**Mus musculus Msrb1 (Methionine-R-sulfoxide reductase B1)**

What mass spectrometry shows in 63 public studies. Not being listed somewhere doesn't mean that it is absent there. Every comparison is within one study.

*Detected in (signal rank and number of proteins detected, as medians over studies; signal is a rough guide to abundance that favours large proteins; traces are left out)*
lung neutrophils	no. 760 of 3800 (1 study)
quadriceps muscle	no. 1900 of 4200 (2 studies, 1800 to 2000)
bone marrow inflammatory monocytes	no. 2500 of 6700 (1 study)
synovial fluid cells	no. 1800 of 3100 (1 study)
liver	no. 2500 of 5800 (35 studies, middle half 2100 to 3300)
aorta	no. 2200 of 4600 (2 studies, 1600 to 2800)
cardiomyocytes	no. 2500 of 5800 (2 studies, 2100 to 2900)
forearm bone	no. 3100 of 6400 (1 study)
right ventricle	no. 2800 of 5100 (1 study)
pelvis	no. 3100 of 6100 (1 study)
heart left ventricle	no. 2600 of 4200 (1 study)
heart	no. 2600 of 4200 (2 studies, 2500 to 2700)
hepatocytes	no. 3000 of 5300 (2 studies, 2200 to 3800)
femur	no. 3300 of 6200 (1 study)
kidney	no. 3800 of 7400 (3 studies, 340 to 5100)
left ventricle	no. 3100 of 4900 (1 study)
AML cells	no. 3400 of 5600 (1 study)
epididymal white adipose tissue	no. 3700 of 6700 (2 studies, 3700 to 3800)
stomach	no. 4800 of 7700 (1 study)
brain	no. 5700 of 9700 (2 studies, 4600 to 6800)
thoracic aorta	no. 5400 of 7900 (1 study)

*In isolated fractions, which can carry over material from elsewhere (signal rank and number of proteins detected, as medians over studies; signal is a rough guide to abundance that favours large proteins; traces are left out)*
liver, nuclear extract	no. 1200 of 6500 (1 study)
kidney, nuclear extract	no. 2000 of 7200 (1 study)

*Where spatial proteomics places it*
cytoplasm	liver

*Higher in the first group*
medium conditioned for 24 h by gonadal white adipose tissue adipocytes from high-fat-diet-fed mice; medium from Atg7 knockout adipocytes vs medium from wild type adipocytes, both on high-fat diet: 2.1× (n=4)
immortalized adult-derived mouse microglial (IMG) cells; LPS (24 h) vs untreated, in wild type cells: 1.6× (n=3)
liver of C57BL/6J mice; 4 weeks vs 1 week of age: 2.2× (n=10)
cytoplasmic fraction of livers from 3-month-old C57BL/6 mice; p62 T352A knock-in vs p62 wild type, both with hepatocyte Atg7 knockout: 2.3×
spleen of C57BL/6J mice; 4 weeks vs 1 week of age: 2.2× (n=10)

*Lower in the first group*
whole aorta of Srf-floxed mice treated with tamoxifen; smooth muscle Srf knockout vs Cre-negative control: 3.2× (n=6)
FACS-sorted blood progenitor cells from mice; GATA-2 -77 enhancer mutant vs wild type: 1.7× (n=3)
CD8+ T cells from wild-type mice; CD3/CD28 stimulation for 48 h vs not stimulated, Foxk1 knockout: 2× (n=4)
kidney of mice with hepatocyte-specific Uox deletion and control mice; liver-specific Uox knockout vs control: 1.9× (n=6)
livers of adult female mice after 24 h fasting; hepatocyte Tsc1 knockout with RagA GTP vs wild type: 1.9× (n=4)
liver of mice; liver-specific Lonp1 knockout vs wild type: 2.5× (n=3)
cytoplasmic fraction of livers from 3-month-old C57BL/6 mice; hepatocyte-specific Atg7 knockout vs control: 1.9×
primary hepatocytes isolated from liver of adult male C57BL/6NTac mice and 2D-cultured vs liver of adult male C57BL/6NTac mice; 24 h 2D culture of primary hepatocytes vs whole liver: 12× (n=8)

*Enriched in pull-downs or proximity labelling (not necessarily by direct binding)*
chromatin immunoprecipitates from formaldehyde-crosslinked liver of C57BL/6N mice; BMAL1 pull-down vs IgG control, ZT7: quantified only in BMAL1 ZT7 (n=4)
chromatin immunoprecipitates from formaldehyde-crosslinked liver of C57BL/6N mice; CLOCK pull-down vs IgG control, ZT7: quantified only in CLOCK ZT7 (n=4)

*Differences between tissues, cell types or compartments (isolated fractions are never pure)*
Mus musculus nuclear extract; kidney vs liver, ZT4: 2× lower (n=3)
Mus musculus nuclear extract; kidney vs liver, ZT10: 3.9× lower (n=3)
Mus musculus nuclear extract; lung vs liver, ZT7: 4.1× lower (n=3)
Mus musculus nuclear extract; lung vs liver, ZT10: 11× lower (n=3)
heart tissue of mice; right atrium vs right ventricle: quantified only in right ventricle (n=3)